# DG 18:2_22:6

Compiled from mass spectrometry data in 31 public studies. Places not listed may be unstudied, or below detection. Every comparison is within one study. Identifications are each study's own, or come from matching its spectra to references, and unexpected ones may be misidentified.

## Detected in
- liver (Mus musculus) [7 studies]
- blood plasma (Mus musculus) [5 studies]
- blood plasma (Homo sapiens) [4 studies]
- heart (Mus musculus) [2 studies]
- liver tumor (Mus musculus) [2 studies]
- lung (Mus musculus) [2 studies]
- whole body (Haemonchus contortus) [1 study]
- subcutaneous adipose tissue (Homo sapiens) [1 study]
- visceral adipose tissue (Homo sapiens) [1 study]
- umbilical cord blood plasma (Homo sapiens) [1 study]
- HT-1080 cells (Homo sapiens) [1 study]
- adrenal gland (Mus musculus) [1 study]
- brown adipose tissue (Mus musculus) [1 study]
- kidney (Mus musculus) [1 study]
- small intestine (Mus musculus) [1 study]
- testis (Mus musculus) [1 study]
- white adipose tissue (Mus musculus) [1 study]
- feces (Mus musculus) [1 study]
- retina (Mus musculus) [1 study]
- blood serum (Mus musculus) [1 study]
- lung (Mus musculus with Mycobacterium tuberculosis) [1 study]
- adipose tissue (Mus musculus) [1 study]
- inguinal adipose tissue (Mus musculus) [1 study]
- perigonadal adipose tissue (Mus musculus) [1 study]
- heart ventricle (Mus musculus) [1 study]
- brain (Mus musculus) [1 study]
- white adipose tissue (Myotis lucifugus) [1 study]

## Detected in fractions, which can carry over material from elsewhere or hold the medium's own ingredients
- heart, mitochondria (Mus musculus) [1 study]
- kidney cortex, mitochondria (Rattus norvegicus) [1 study]

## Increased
- blood plasma of adult male FVB/NJ mice | streptozotocin-induced diabetes (16 weeks) vs non-diabetic vehicle | 3.1× (n=6)
- bone marrow-derived macrophages from male C57BL/6J mice | TLR3 ligand (48 h) vs no ligand, both preloaded with acetylated LDL | 1.7× (n=4)
- bone marrow-derived macrophages from male C57BL/6J mice | TLR4 ligand (48 h) vs no ligand, both preloaded with acetylated LDL | 2.8× (n=4)
- bone marrow-derived macrophages from male C57BL/6J mice | TLR7 ligand (48 h) vs no ligand, both preloaded with acetylated LDL | 2.3× (n=4)
- liver of female fetuses of C57BL/6JRj mice at gestation day 17 | maternal LPS (12 h) vs vehicle | 2.9× (n=8)
- liver of pregnant mice at gestational day 17 | LPS (5 h) vs vehicle | 2.3× (n=7)

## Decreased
- atria of approximately 20-week-old female FVB/N mice | dnPI3K transgene (homozygous) vs non-transgenic, females | 2× (n=10)
- atria of approximately 20-week-old male FVB/N mice | dnPI3K transgene (homozygous) vs non-transgenic, males | 2× (n=7)
- atria of approximately 20-week-old male FVB/N mice | dnPI3K transgene (heterozygous) vs non-transgenic, males | 1.8× (n=10)
- blood plasma of 26-week-old female mice | alkylglycerol diet vs standard chow, in non-transgenic mice | 1.9× (n=11)
- blood plasma of 26-week-old male mice | alkylglycerol diet vs standard chow, in dilated cardiomyopathy | 1.6× (n=8)
- brown adipose tissue of 8-10 week old male C57BL/6J mice | Fads2 knockout vs wild type | 2.7× (n=3)
- ventricles of 26-week-old female mice | dilated cardiomyopathy vs non-transgenic, both on standard chow | 1.5× (n=8)
- ventricles of 26-week-old male mice | dilated cardiomyopathy vs non-transgenic, both on standard chow | 2× (n=7)
- liver of adult male mice | chronic 10% CCl4 vs olive oil control | 2.6× (n=6)
- lung of adult female BALB/c mice | 4 weeks after Mycobacterium tuberculosis infection vs uninfected | 1.6× (n=6)
- lung of adult female BALB/c mice | 12 weeks after Mycobacterium tuberculosis infection vs uninfected | 1.6× (n=5)
- ventricles of approximately 20-week-old female FVB/N mice | dnPI3K transgene (homozygous) vs non-transgenic, females | 1.9× (n=11)
- ventricles of approximately 20-week-old male FVB/N mice | dnPI3K transgene (homozygous) vs non-transgenic, males | 1.6× (n=7)